== NCU02744 – 60S ribosomal protein L9, Neurospora crassa ==

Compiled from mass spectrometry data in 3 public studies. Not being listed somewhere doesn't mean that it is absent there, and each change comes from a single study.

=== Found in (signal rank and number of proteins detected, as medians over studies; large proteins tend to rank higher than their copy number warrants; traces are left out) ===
- cultured cells  rank 130 of 3200 (2 studies, 130 to 140)
- mycelium  rank 150 of 3600 (1 study)
- conidia  rank 150 of 3600 (1 study)